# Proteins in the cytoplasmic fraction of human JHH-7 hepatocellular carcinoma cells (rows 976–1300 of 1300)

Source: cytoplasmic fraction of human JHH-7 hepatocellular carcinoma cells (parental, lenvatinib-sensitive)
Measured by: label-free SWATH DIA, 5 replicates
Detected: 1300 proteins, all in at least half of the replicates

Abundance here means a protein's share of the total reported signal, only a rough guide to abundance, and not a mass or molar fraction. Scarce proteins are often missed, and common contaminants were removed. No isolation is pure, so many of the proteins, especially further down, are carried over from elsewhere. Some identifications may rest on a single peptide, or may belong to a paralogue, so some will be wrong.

976. VASP, Vasodilator-stimulated phosphoprotein  54 ppm, known location: cytoplasm and cytoskeleton
977. ATP6V1E1, V-type proton ATPase subunit E 1  53 ppm, known location: apical cell membrane and cytoplasmic vesicle
978. QKI, KH domain-containing RNA-binding protein QKI  53 ppm, known location: nucleus and cytoplasm
979. LSM6, U6 snRNA-associated Sm-like protein LSm6  53 ppm, known location: cytoplasm and nucleus
980. AARSD1, Alanyl-tRNA editing protein Aarsd1  52 ppm, known location: cytoplasm
981. NUB1, NEDD8 ultimate buster 1  52 ppm, known location: nucleus
982. GMFB, Glia maturation factor beta  52 ppm
983. ARMT1, Damage-control phosphatase ARMT1  52 ppm
984. PRKDC, DNA-dependent protein kinase catalytic subunit  51 ppm, known location: nucleus and nucleolus
985. API5, Apoptosis inhibitor 5  51 ppm, known location: nucleus and cytoplasm
986. DPP9, Dipeptidyl peptidase 9  51 ppm, known location: cytoplasm and cytosol
987. SMYD5, Protein-lysine N-trimethyltransferase SMYD5  51 ppm, known location: cytoplasm
988. CANX, Calnexin  50 ppm, known location: endoplasmic reticulum and mitochondrion
989. PRPSAP1, Phosphoribosyl pyrophosphate synthase-associated protein 1  50 ppm
990. NOB1, RNA-binding protein NOB1  50 ppm, known location: nucleus
991. PNPO, Pyridoxine-5'-phosphate oxidase  49 ppm
992. TRMT2A, tRNA (uracil-5-)-methyltransferase homolog A  49 ppm, known location: cytoplasm and cytosol
993. GGA1, ADP-ribosylation factor-binding protein GGA1  49 ppm, known location: Golgi and endosome membrane
994. PRRC2C, Protein PRRC2C  49 ppm, known location: cytoplasm and stress granule
995. LLGL1, Lethal(2) giant larvae protein homolog 1  48 ppm, known location: early endosome membrane and Golgi
996. RANBP2, E3 SUMO-protein ligase RanBP2  48 ppm, known location: nucleus and nuclear pore complex
997. DYNLT1, Dynein light chain Tctex-type 1  48 ppm, known location: Golgi and cytoplasm
998. CD2AP, CD2-associated protein  48 ppm, known location: cytoplasm and cytoskeleton
999. NAGLU, Alpha-N-acetylglucosaminidase  47 ppm, known location: lysosome
1000. OGFR, Opioid growth factor receptor  47 ppm, known location: cytoplasm and nucleus
1001. RO60, RNA-binding protein RO60  47 ppm, known location: cytoplasm
1002. ABCF2, ATP-binding cassette sub-family F member 2  47 ppm
1003. PPM1B, Protein phosphatase 1B  47 ppm, known location: cytoplasm and cytosol
1004. PLS1, Plastin-1  46 ppm, known location: cytoplasm and cell projection
1005. COPE, Coatomer subunit epsilon  46 ppm, known location: cytoplasm and Golgi
1006. MID1IP1, Mid1-interacting protein 1  46 ppm, known location: nucleus and cytoplasm
1007. CBS, Cystathionine beta-synthase  46 ppm, known location: cytoplasm and nucleus
1008. CS, Citrate synthase, mitochondrial  46 ppm, known location: mitochondrion
1009. CUL4A, Cullin-4A  45 ppm
1010. PSMD9, 26S proteasome non-ATPase regulatory subunit 9  45 ppm
1011. FAHD2A, Oxaloacetate tautomerase FAHD2A, mitochondrial  45 ppm, known location: mitochondrion
1012. TJP2, Tight junction protein 2  45 ppm, known location: cell junction and adherens junction
1013. EFHD2, EF-hand domain-containing protein D2  45 ppm, known location: membrane raft
1014. ATP6V1G1, V-type proton ATPase subunit G 1  45 ppm, known location: apical cell membrane
1015. UFM1, Ubiquitin-fold modifier 1  44 ppm, known location: nucleus and cytoplasm
1016. ZNF622, Cytoplasmic 60S subunit biogenesis factor ZNF622  44 ppm, known location: cytoplasm and nucleus
1017. PHF6, PHD finger protein 6  44 ppm, known location: nucleus and nucleolus
1018. ADK, Adenosine kinase  44 ppm, known location: nucleus and cytoplasm
1019. GBP2, Guanylate-binding protein 2  43 ppm, known location: cytoplasmic vesicle membrane and Golgi
1020. EPB41L2, Band 4.1-like protein 2  43 ppm, known location: cytoplasm and cytoskeleton
1021. EIF3G, Eukaryotic translation initiation factor 3 subunit G  43 ppm, known location: cytoplasm and nucleus
1022. RDX, Radixin  42 ppm, known location: cell membrane and cytoplasm
1023. RIMOC1, RAB7A-interacting MON1-CCZ1 complex subunit 1  42 ppm, known location: cytoplasm and cytosol
1024. SF3A1, Splicing factor 3A subunit 1  42 ppm, known location: nucleus
1025. PABPC4, Polyadenylate-binding protein 4  42 ppm, known location: cytoplasm
1026. SPTAN1, Spectrin alpha chain, non-erythrocytic 1  41 ppm, known location: cytoplasm and cytoskeleton
1027. MEPCE, 7SK snRNA methylphosphate capping enzyme  41 ppm, known location: nucleus
1028. GNL1, Guanine nucleotide-binding protein-like 1  41 ppm
1029. TRIM25, E3 ubiquitin/ISG15 ligase TRIM25  41 ppm, known location: cytoplasm and stress granule
1030. SNF8, Vacuolar-sorting protein SNF8  41 ppm, known location: cytoplasm and endosome membrane
1031. IWS1, Protein IWS1 homolog  40 ppm, known location: nucleus
1032. DDC, Aromatic-L-amino-acid decarboxylase  40 ppm
1033. NLN, Neurolysin, mitochondrial  40 ppm, known location: mitochondrion and cytoplasm
1034. PIP4K2C, Phosphatidylinositol 5-phosphate 4-kinase type-2 gamma  40 ppm, known location: endoplasmic reticulum and cytoplasm
1035. PGPEP1, Pyroglutamyl-peptidase 1  40 ppm, known location: cytoplasm
1036. MAP2K2, Dual specificity mitogen-activated protein kinase kinase 2  39 ppm, known location: cytoplasm and membrane
1037. RELCH, RAB11-binding protein RELCH  39 ppm, known location: recycling endosome and Golgi
1038. PYGB, Glycogen phosphorylase, brain form  39 ppm
1039. SEC24C, Protein transport protein Sec24C  39 ppm, known location: cytoplasmic vesicle and copii-coated vesicle membrane
1040. MSH6, DNA mismatch repair protein Msh6  39 ppm, known location: nucleus and chromosome
1041. MIX23, Protein MIX23  39 ppm
1042. IPO4, Importin-4  39 ppm, known location: cytoplasm and nucleus
1043. PSME3IP1, PSME3-interacting protein  39 ppm, known location: nucleus
1044. CEP43, Centrosomal protein 43  39 ppm, known location: cytoplasm and cytoskeleton
1045. PIR, Pirin  39 ppm, known location: nucleus and cytoplasm
1046. NUP43, Nucleoporin Nup43  38 ppm, known location: chromosome and centromere
1047. TPRKB, EKC/KEOPS complex subunit TPRKB  38 ppm, known location: cytoplasm and cytosol
1048. NELFB, Negative elongation factor B  37 ppm, known location: nucleus
1049. SUPT6H, Transcription elongation factor SPT6  37 ppm, known location: nucleus
1050. PAPSS2, Bifunctional 3'-phosphoadenosine 5'-phosphosulfate synthase 2  37 ppm
1051. ALDH16A1, Aldehyde dehydrogenase family 16 member A1  37 ppm
1052. DRG2, Developmentally-regulated GTP-binding protein 2  37 ppm, known location: nucleus and cytoplasm
1053. OTULIN, Ubiquitin thioesterase otulin  37 ppm, known location: cytoplasm
1054. XYLB, Xylulose kinase  37 ppm
1055. TOLLIP, Toll-interacting protein  36 ppm, known location: cytoplasm and endosome
1056. PGRMC1, Membrane-associated progesterone receptor component 1  36 ppm, known location: microsome membrane and smooth endoplasmic reticulum membrane
1057. MAGED2, Melanoma-associated antigen D2  36 ppm
1058. TPM1, Tropomyosin alpha-1 chain  36 ppm, known location: cytoplasm and cytoskeleton
1059. PPAT, Amidophosphoribosyltransferase  36 ppm
1060. RAB21, Ras-related protein Rab-21  35 ppm, known location: endoplasmic reticulum and Golgi
1061. NT5DC1, 5'-nucleotidase domain-containing protein 1  35 ppm
1062. HDGFL2, Hepatoma-derived growth factor-related protein 2  35 ppm, known location: nucleus and cytoplasm
1063. MPI, Mannose-6-phosphate isomerase  35 ppm, known location: cytoplasm
1064. NUDCD2, NudC domain-containing protein 2  35 ppm, known location: chromosome and centromere
1065. DIS3, Exosome complex exonuclease RRP44  35 ppm, known location: cytoplasm and nucleus
1066. LARP1, La-related protein 1  34 ppm, known location: cytoplasm and cytoplasmic granule
1067. DDI2, Protein DDI1 homolog 2  34 ppm, known location: cytoplasm and cytosol
1068. NT5C, 5'(3')-deoxyribonucleotidase, cytosolic type  34 ppm, known location: cytoplasm
1069. NAA50, N-alpha-acetyltransferase 50  34 ppm, known location: cytoplasm and nucleus
1070. ASAH1, Acid ceramidase  34 ppm, known location: lysosome and secreted
1071. ZC3H4, Zinc finger CCCH domain-containing protein 4  34 ppm, known location: chromosome
1072. LTV1, Protein LTV1 homolog  34 ppm, known location: cytoplasm
1073. ATP1A1, Sodium/potassium-transporting ATPase subunit alpha-1  34 ppm, known location: cell membrane and basolateral cell membrane
1074. RAB1B, Ras-related protein Rab-1B  33 ppm, known location: cytoplasm and membrane
1075. VPS29, Vacuolar protein sorting-associated protein 29  33 ppm, known location: cytoplasm and membrane
1076. PSMB10, Proteasome subunit beta type-10  33 ppm, known location: cytoplasm and nucleus
1077. PDE12, 2',5'-phosphodiesterase 12  33 ppm, known location: mitochondrion
1078. PSMB9, Proteasome subunit beta type-9  33 ppm, known location: cytoplasm and nucleus
1079. PPCS, Phosphopantothenate--cysteine ligase  33 ppm
1080. PTPN1, Tyrosine-protein phosphatase non-receptor type 1  32 ppm, known location: endoplasmic reticulum
1081. TP53RK, EKC/KEOPS complex subunit TP53RK  32 ppm, known location: cytoplasm and nucleus
1082. SF3B1, Splicing factor 3B subunit 1  32 ppm, known location: nucleus
1083. USP10, Ubiquitin carboxyl-terminal hydrolase 10  32 ppm, known location: cytoplasm and nucleus
1084. H2AC18, Histone H2A type 2-A  32 ppm, known location: nucleus and chromosome
1085. PTRHD1, Putative peptidyl-tRNA hydrolase PTRHD1  31 ppm
1086. SNX1, Sorting nexin-1  31 ppm, known location: endosome membrane and Golgi
1087. POLR2B, DNA-directed RNA polymerase II subunit RPB2  31 ppm, known location: nucleus
1088. PTPA, Serine/threonine-protein phosphatase 2A activator  31 ppm, known location: cytoplasm and nucleus
1089. ARPIN, Arpin  31 ppm, known location: cell projection and lamellipodium
1090. PACSIN2, Protein kinase C and casein kinase substrate in neurons protein 2  31 ppm, known location: cytoplasm and cytoskeleton
1091. LCMT1, Leucine carboxyl methyltransferase 1  31 ppm
1092. TNKS1BP1, 182 kDa tankyrase-1-binding protein  31 ppm, known location: nucleus and cytoplasm
1093. FLRT3, Leucine-rich repeat transmembrane protein FLRT3  31 ppm, known location: cell membrane and presynaptic cell membrane
1094. DUSP9, Dual specificity protein phosphatase 9  30 ppm, known location: cytoplasm
1095. SPAG9, C-Jun-amino-terminal kinase-interacting protein 4  30 ppm, known location: cytoplasm and perinuclear region
1096. ECPAS, Proteasome adapter and scaffold protein ECM29  30 ppm, known location: endoplasmic reticulum and endosome
1097. RBM8A, RNA-binding protein 8A  30 ppm, known location: nucleus and cytoplasm
1098. USP11, Ubiquitin carboxyl-terminal hydrolase 11  30 ppm, known location: nucleus and cytoplasm
1099. MESD, LRP chaperone MESD  30 ppm, known location: endoplasmic reticulum
1100. GPD1L, Glycerol-3-phosphate dehydrogenase 1-like protein  29 ppm, known location: cytoplasm
1101. AP3D1, AP-3 complex subunit delta-1  29 ppm, known location: cytoplasm and Golgi
1102. RPAP3, RNA polymerase II-associated protein 3  28 ppm
1103. TACC1, Transforming acidic coiled-coil-containing protein 1  28 ppm, known location: cytoplasm and nucleus
1104. UBA6, Ubiquitin-like modifier-activating enzyme 6  28 ppm
1105. PTPN12, Tyrosine-protein phosphatase non-receptor type 12  28 ppm, known location: cytoplasm and cell junction
1106. FUS, RNA-binding protein FUS  28 ppm, known location: nucleus
1107. FUCA1, Tissue alpha-L-fucosidase  28 ppm, known location: lysosome
1108. IRF2BP2, Interferon regulatory factor 2-binding protein 2  28 ppm, known location: cytoplasm and nucleus
1109. SQSTM1, Sequestosome-1  27 ppm, known location: cytoplasmic vesicle and autophagosome
1110. DBNL, Drebrin-like protein  27 ppm, known location: cytoplasm and cytoskeleton
1111. RPUSD2, Pseudouridylate synthase RPUSD2  27 ppm
1112. LRPPRC, Leucine-rich PPR motif-containing protein, mitochondrial  27 ppm, known location: mitochondrion and nucleus
1113. TBCB, Tubulin-folding cofactor B  27 ppm, known location: cytoplasm and cytoskeleton
1114. ALKBH5, RNA demethylase ALKBH5  27 ppm, known location: nucleus
1115. UBE2V2, Ubiquitin-conjugating enzyme E2 variant 2  27 ppm
1116. CTNNA1, Catenin alpha-1  26 ppm, known location: cytoplasm and cytoskeleton
1117. KIF13B, Kinesin-like protein KIF13B  26 ppm, known location: cytoplasm and cytoskeleton
1118. PLCB3, 1-phosphatidylinositol 4,5-bisphosphate phosphodiesterase beta-3  26 ppm, known location: cytoplasm and membrane
1119. FAF1, FAS-associated factor 1  26 ppm, known location: nucleus
1120. SOD2, Superoxide dismutase [Mn], mitochondrial  26 ppm, known location: mitochondrion
1121. KIF1A, Kinesin-like protein KIF1A  26 ppm, known location: cytoplasm and cytoskeleton
1122. HPGD, 15-hydroxyprostaglandin dehydrogenase [NAD(+)]  26 ppm, known location: cytoplasm
1123. EEA1, Early endosome antigen 1  25 ppm, known location: cytoplasm and early endosome membrane
1124. UBAP2L, Ubiquitin-associated protein 2-like  25 ppm, known location: nucleus and chromosome
1125. PIP4K2A, Phosphatidylinositol 5-phosphate 4-kinase type-2 alpha  25 ppm, known location: cell membrane and nucleus
1126. CRYL1, Lambda-crystallin homolog  25 ppm, known location: cytoplasm
1127. STAU1, Double-stranded RNA-binding protein Staufen homolog 1  25 ppm, known location: cytoplasm and rough endoplasmic reticulum
1128. CSTF2, Cleavage stimulation factor subunit 2  25 ppm, known location: nucleus
1129. GRN, Progranulin  24 ppm, known location: secreted and lysosome
1130. BCAT1, Branched-chain-amino-acid aminotransferase, cytosolic  24 ppm, known location: cytoplasm
1131. AGA, N(4)-(beta-N-acetylglucosaminyl)-L-asparaginase  24 ppm, known location: lysosome
1132. PAPOLA, Poly(A) polymerase alpha  24 ppm, known location: cytoplasm and nucleus
1133. CPQ, Carboxypeptidase Q  24 ppm, known location: endoplasmic reticulum and Golgi
1134. GORASP2, Golgi reassembly-stacking protein 2  24 ppm, known location: Golgi and endoplasmic reticulum
1135. BAG3, BAG family molecular chaperone regulator 3  24 ppm, known location: nucleus and cytoplasm
1136. GMPPA, Mannose-1-phosphate guanylyltransferase regulatory subunit alpha  24 ppm, known location: cytoplasm
1137. NELFE, Negative elongation factor E  23 ppm, known location: nucleus and chromosome
1138. HDAC6, Protein deacetylase HDAC6  23 ppm, known location: cytoplasm and cytoskeleton
1139. CAPRIN1, Caprin-1  23 ppm, known location: cytoplasm and cytoplasmic ribonucleoprotein granule
1140. CHMP5, Charged multivesicular body protein 5  23 ppm, known location: cytoplasm and cytosol
1141. GRHPR, Glyoxylate reductase/hydroxypyruvate reductase  23 ppm
1142. ACSL1, Long-chain-fatty-acid--CoA ligase 1  23 ppm, known location: mitochondrion and peroxisome
1143. CLASP1, CLIP-associating protein 1  23 ppm, known location: cytoplasm and cytoskeleton
1144. GIT1, ARF GTPase-activating protein GIT1  23 ppm, known location: cytoplasm and synapse
1145. IL18, Interleukin-18  23 ppm, known location: cytoplasm and cytosol
1146. CMBL, Carboxymethylenebutenolidase homolog  23 ppm, known location: cytoplasm and cytosol
1147. LRRFIP1, Leucine-rich repeat flightless-interacting protein 1  22 ppm, known location: nucleus and cytoplasm
1148. PDXP, Chronophin  22 ppm, known location: cytoplasm and cytosol
1149. EIF2A, Eukaryotic translation initiation factor 2A  22 ppm
1150. PFKM, ATP-dependent 6-phosphofructokinase, muscle type  22 ppm, known location: cytoplasm
1151. ALDH2, Aldehyde dehydrogenase, mitochondrial  22 ppm, known location: mitochondrion
1152. CUL2, Cullin-2  22 ppm, known location: nucleus
1153. BCAM, Basal cell adhesion molecule  22 ppm, known location: cell membrane
1154. AKR1C3, Aldo-keto reductase family 1 member C3  21 ppm, known location: cytoplasm
1155. RFC2, Replication factor C subunit 2  21 ppm, known location: nucleus
1156. RBM12, RNA-binding protein 12  21 ppm, known location: nucleus
1157. PCK2, Phosphoenolpyruvate carboxykinase [GTP], mitochondrial  21 ppm, known location: mitochondrion
1158. AP3S1, AP-3 complex subunit sigma-1  21 ppm, known location: Golgi and cytoplasmic vesicle membrane
1159. ACY3, N-acyl-aromatic-L-amino acid amidohydrolase (carboxylate-forming)  21 ppm, known location: apical cell membrane and cytoplasm
1160. H3C1, Histone H3.1  21 ppm, known location: nucleus and chromosome
1161. EIF2AK2, Interferon-induced, double-stranded RNA-activated protein kinase  21 ppm, known location: cytoplasm and nucleus
1162. POLR2C, DNA-directed RNA polymerase II subunit RPB3  20 ppm, known location: nucleus
1163. GXYLT1, Glucoside xylosyltransferase 1  20 ppm, known location: membrane
1164. SEC13, Protein SEC13 homolog  20 ppm, known location: cytoplasmic vesicle and copii-coated vesicle membrane
1165. RBM3, RNA-binding protein 3  20 ppm, known location: nucleus and cytoplasm
1166. UBE3A, Ubiquitin-protein ligase E3A  19 ppm, known location: cytoplasm and nucleus
1167. SETD7, Histone-lysine N-methyltransferase SETD7  19 ppm, known location: nucleus and chromosome
1168. ACIN1, Apoptotic chromatin condensation inducer in the nucleus  19 ppm, known location: nucleus and nucleoplasm
1169. H2AZ2, Histone H2A.V  19 ppm, known location: nucleus and chromosome
1170. WASF2, Actin-binding protein WASF2  19 ppm, known location: cytoplasm and cytoskeleton
1171. CIRBP, Cold-inducible RNA-binding protein  19 ppm, known location: nucleus and nucleoplasm
1172. PKP4, Plakophilin-4  19 ppm, known location: cell junction and desmosome
1173. DNAJA2, DnaJ homolog subfamily A member 2  19 ppm, known location: membrane
1174. DBN1, Drebrin  19 ppm, known location: cytoplasm and cell projection
1175. GIPC2, PDZ domain-containing protein GIPC2  19 ppm, known location: cytoplasm
1176. MATR3, Matrin-3  18 ppm, known location: nucleus
1177. COG7, Conserved oligomeric Golgi complex subunit 7  18 ppm, known location: Golgi
1178. HEBP1, Heme-binding protein 1  18 ppm, known location: cytoplasm
1179. GBF1, Golgi-specific brefeldin A-resistance guanine nucleotide exchange factor 1  18 ppm, known location: Golgi and endoplasmic reticulum
1180. ACAT1, Acetyl-CoA acetyltransferase, mitochondrial  18 ppm, known location: mitochondrion
1181. MBD3, Methyl-CpG-binding domain protein 3  17 ppm, known location: nucleus and chromosome
1182. MRTO4, mRNA turnover protein 4 homolog  17 ppm, known location: nucleus and nucleolus
1183. EIF3M, Eukaryotic translation initiation factor 3 subunit M  17 ppm, known location: cytoplasm
1184. STK24, Serine/threonine-protein kinase 24  17 ppm, known location: cytoplasm and nucleus
1185. PPIP5K2, Inositol hexakisphosphate and diphosphoinositol-pentakisphosphate kinase 2  17 ppm, known location: cytoplasm and cytosol
1186. RAVER1, Ribonucleoprotein PTB-binding 1  17 ppm, known location: nucleus and cytoplasm
1187. RAD50, DNA repair protein RAD50  17 ppm, known location: nucleus and chromosome
1188. ABITRAM, Protein Abitram  16 ppm, known location: nucleus and cell projection
1189. RTN4, Reticulon-4  16 ppm, known location: endoplasmic reticulum and cell membrane
1190. TIMM13, Mitochondrial import inner membrane translocase subunit Tim13  16 ppm, known location: mitochondrion
1191. AAMDC, Mth938 domain-containing protein  16 ppm, known location: cytoplasm
1192. GEMIN6, Gem-associated protein 6  16 ppm, known location: nucleus and nucleoplasm
1193. LGALS3, Galectin-3  16 ppm, known location: cytoplasm and nucleus
1194. NAXD, ATP-dependent (S)-NAD(P)H-hydrate dehydratase  15 ppm, known location: mitochondrion
1195. COPS6, COP9 signalosome complex subunit 6  15 ppm, known location: nucleus and cytoplasm
1196. METTL16, RNA N(6)-adenosine-methyltransferase METTL16  15 ppm, known location: nucleus and cytoplasm
1197. ADD3, Gamma-adducin  15 ppm, known location: cytoplasm and cytoskeleton
1198. FKBP8, Peptidyl-prolyl cis-trans isomerase FKBP8  15 ppm, known location: mitochondrion
1199. CUL3, Cullin-3  15 ppm, known location: nucleus and Golgi
1200. DDX6, Probable ATP-dependent RNA helicase DDX6  14 ppm, known location: cytoplasm and p-body
1201. PML, Protein PML  14 ppm, known location: nucleus and nucleoplasm
1202. USP9X, Ubiquitin carboxyl-terminal hydrolase 9X  14 ppm, known location: cytoplasm and cytosol
1203. LANCL1, Glutathione S-transferase LANCL1  14 ppm, known location: cytoplasm and cell membrane
1204. SCAF8, SR-related and CTD-associated factor 8  14 ppm, known location: nucleus
1205. MARCKSL1, MARCKS-related protein  14 ppm, known location: cytoplasm and cytoskeleton
1206. HSD17B10, 3-hydroxyacyl-CoA dehydrogenase type-2  14 ppm, known location: mitochondrion
1207. PRPF8, Pre-mRNA-processing-splicing factor 8  14 ppm, known location: nucleus
1208. VAMP3, Vesicle-associated membrane protein 3  14 ppm, known location: early endosome membrane and recycling endosome membrane
1209. CTNNB1, Catenin beta-1  14 ppm, known location: cytoplasm and nucleus
1210. HNRNPA3, Heterogeneous nuclear ribonucleoprotein A3  14 ppm, known location: nucleus
1211. GLTP, Glycolipid transfer protein  14 ppm, known location: cytoplasm
1212. HEXIM1, Protein HEXIM1  13 ppm, known location: nucleus and cytoplasm
1213. GSTT1, Glutathione S-transferase theta-1  13 ppm, known location: cytoplasm
1214. REPIN1, DNA-binding protein REPIN1  13 ppm, known location: nucleus and cytoplasm
1215. IRF2BP1, Interferon regulatory factor 2-binding protein 1  13 ppm, known location: nucleus
1216. GPC3, Glypican-3  13 ppm, known location: cell membrane
1217. GTF2F1, General transcription factor IIF subunit 1  13 ppm, known location: nucleus
1218. FXR1, RNA-binding protein FXR1  12 ppm, known location: cytoplasm and cytoplasmic ribonucleoprotein granule
1219. SEC22B, Vesicle-trafficking protein SEC22b  12 ppm, known location: endoplasmic reticulum and Golgi
1220. KPNA4, Importin subunit alpha-3  12 ppm, known location: cytoplasm and nucleus
1221. CTBP1, C-terminal-binding protein 1  11 ppm, known location: cytoplasm and nucleus
1222. WTAP, Pre-mRNA-splicing regulator WTAP  11 ppm, known location: nucleus and nucleoplasm
1223. TARDBP, TAR DNA-binding protein 43  11 ppm, known location: nucleus and cytoplasm
1224. SNTB1, Beta-1-syntrophin  11 ppm, known location: cell membrane and sarcolemma
1225. IGF2R, Cation-independent mannose-6-phosphate receptor  11 ppm, known location: Golgi and endosome membrane
1226. NDRG2, Protein NDRG2  11 ppm, known location: cytoplasm and perinuclear region
1227. CLIP2, CAP-Gly domain-containing linker protein 2  11 ppm, known location: cytoplasm and cytoskeleton
1228. IFT27, Intraflagellar transport protein 27 homolog  11 ppm, known location: cell projection and cilium
1229. CYFIP1, Cytoplasmic FMR1-interacting protein 1  11 ppm, known location: cytoplasm and perinuclear region
1230. IRF2BPL, Probable E3 ubiquitin-protein ligase IRF2BPL  11 ppm, known location: nucleus
1231. PAPSS1, Bifunctional 3'-phosphoadenosine 5'-phosphosulfate synthase 1  10 ppm
1232. NUP50, Nuclear pore complex protein Nup50  10 ppm, known location: nucleus and nuclear pore complex
1233. ELP1, Elongator complex protein 1  10 ppm, known location: cytoplasm and nucleus
1234. NUDT21, Cleavage and polyadenylation specificity factor subunit 5  10 ppm, known location: nucleus and cytoplasm
1235. H1-0, Histone H1.0  10 ppm, known location: nucleus and chromosome
1236. L1RE1, LINE-1 retrotransposable element ORF1 protein  10 ppm, known location: nucleus and nucleolus
1237. FLII, Protein flightless-1 homolog  9.9 ppm, known location: nucleus and cytoplasm
1238. KPNA1, Importin subunit alpha-5  9.9 ppm, known location: cytoplasm and nucleus
1239. EIF2B4, Translation initiation factor eIF2B subunit delta  9.7 ppm, known location: cytoplasm and cytosol
1240. UPP1, Uridine phosphorylase 1  9.5 ppm
1241. USO1, General vesicular transport factor p115  9.4 ppm, known location: cytoplasm and cytosol
1242. SBDS, Ribosome maturation protein SBDS  9.4 ppm, known location: cytoplasm and nucleus
1243. DNAJC2, DnaJ homolog subfamily C member 2  9.2 ppm, known location: nucleus and cytoplasm
1244. POR, NADPH--cytochrome P450 reductase  9.2 ppm, known location: endoplasmic reticulum
1245. PRCP, Lysosomal Pro-X carboxypeptidase  9.2 ppm, known location: lysosome
1246. PRRC2A, Protein PRRC2A  9.2 ppm, known location: cytoplasm and nucleus
1247. DCTPP1, dCTP pyrophosphatase 1  8.9 ppm, known location: mitochondrion and nucleus
1248. DSG2, Desmoglein-2  8.8 ppm, known location: cell membrane and cell junction
1249. GLMN, Glomulin  8.7 ppm
1250. PSMG4, Proteasome assembly chaperone 4  8.5 ppm
1251. SLK, STE20-like serine/threonine-protein kinase  8.4 ppm, known location: cytoplasm
1252. AGT, Angiotensinogen  8.2 ppm, known location: secreted
1253. ARFIP1, Arfaptin-1  8 ppm, known location: Golgi
1254. HOOK1, Protein Hook homolog 1  7.6 ppm, known location: cytoplasm and cytoskeleton
1255. TOM1L2, TOM1-like protein 2  7.5 ppm
1256. AFDN, Afadin  7.5 ppm, known location: cell junction and adherens junction
1257. GLS, Glutaminase kidney isoform, mitochondrial  7.4 ppm, known location: mitochondrion and cytoplasm
1258. CUL4B, Cullin-4B  7.4 ppm, known location: cytoplasm and nucleus
1259. COG2, Conserved oligomeric Golgi complex subunit 2  7.2 ppm, known location: Golgi
1260. VAMP8, Vesicle-associated membrane protein 8  7.2 ppm, known location: lysosome and early endosome membrane
1261. PRKCI, Protein kinase C iota type  7.1 ppm, known location: cytoplasm and membrane
1262. CDH2, Cadherin-2  7 ppm, known location: cell membrane and sarcolemma
1263. REPS1, RalBP1-associated Eps domain-containing protein 1  6.9 ppm, known location: membrane and clathrin-coated pit
1264. TBC1D5, TBC1 domain family member 5  6.9 ppm, known location: endosome membrane and cytoplasmic vesicle
1265. TRIR, Telomerase RNA component interacting RNase  6.7 ppm
1266. CLUH, Clustered mitochondria protein homolog  6.7 ppm, known location: cytoplasm and cytoplasmic granule
1267. DNAJB11, DnaJ homolog subfamily B member 11  6.6 ppm, known location: endoplasmic reticulum
1268. TRIM56, E3 ubiquitin-protein ligase TRIM56  6.4 ppm, known location: cytoplasm
1269. RPRD1B, Regulation of nuclear pre-mRNA domain-containing protein 1B  6.3 ppm, known location: nucleus
1270. AKAP1, A-kinase anchor protein 1, mitochondrial  6.2 ppm, known location: mitochondrion
1271. Q6ZMK1  6.2 ppm
1272. RAB5C, Ras-related protein Rab-5C  6.1 ppm, known location: cell membrane and early endosome membrane
1273. MDK, Midkine  5.9 ppm, known location: secreted
1274. ADAP1, Arf-GAP with dual PH domain-containing protein 1  5.9 ppm, known location: nucleus and cytoplasm
1275. GSTK1, Glutathione S-transferase kappa 1  5.8 ppm, known location: peroxisome
1276. RCC1, Regulator of chromosome condensation  5.8 ppm, known location: nucleus and chromosome
1277. TIA1, Cytotoxic granule associated RNA binding protein TIA1  5.5 ppm, known location: nucleus and cytoplasm
1278. HMGA2, High mobility group protein HMGI-C  5 ppm, known location: nucleus
1279. CUTC, Copper homeostasis protein cutC homolog  4.9 ppm, known location: cytoplasm and nucleus
1280. NUMA1, Nuclear mitotic apparatus protein 1  4.8 ppm, known location: nucleus and nucleoplasm
1281. TRAFD1, TRAF-type zinc finger domain-containing protein 1  4.5 ppm
1282. PTPRF, Receptor-type tyrosine-protein phosphatase F  4.4 ppm, known location: membrane
1283. OSBP, Oxysterol-binding protein 1  4 ppm, known location: cytoplasm and cytosol
1284. ABRAXAS2, BRISC complex subunit Abraxas 2  3.8 ppm, known location: cytoplasm and nucleus
1285. IKBKG, NF-kappa-B essential modulator  3.6 ppm, known location: cytoplasm and nucleus
1286. RIOK3, Serine/threonine-protein kinase RIO3  2.8 ppm, known location: cytoplasm
1287. IFIH1, Interferon-induced helicase C domain-containing protein 1  2.8 ppm, known location: cytoplasm and nucleus
1288. CLIP1, CAP-Gly domain-containing linker protein 1  2.6 ppm, known location: cytoplasm and cytoskeleton
1289. TJP1, Tight junction protein 1  2.5 ppm, known location: cell membrane and cell junction
1290. SEMA4B, Semaphorin-4B  2.3 ppm, seen in 4 of 5, known location: membrane
1291. SCEL, Sciellin  2.3 ppm, known location: cytoplasm and membrane
1292. PPP6R2, Serine/threonine-protein phosphatase 6 regulatory subunit 2  2.3 ppm, known location: cytoplasm
1293. HMGN4, High mobility group nucleosome-binding domain-containing protein 4  2.2 ppm, known location: nucleus
1294. NAPRT, Nicotinate phosphoribosyltransferase  1.9 ppm, seen in 3 of 5, known location: cytoplasm and cytosol
1295. MCRIP2, MAPK regulated corepressor interacting protein 2  1.6 ppm, known location: cytoplasm and stress granule
1296. CTBS, Di-N-acetylchitobiase  1.5 ppm, known location: lysosome
1297. RANBP10, Ran-binding protein 10  1.4 ppm, known location: cytoplasm and cytosol
1298. YAF2, YY1-associated factor 2  1.3 ppm, known location: nucleus
1299. CSNK1A1, Casein kinase I isoform alpha  1.1 ppm, known location: cytoplasm and cytoskeleton
1300. LIMA1, LIM domain and actin-binding protein 1  0.94 ppm, known location: cytoplasm and cell junction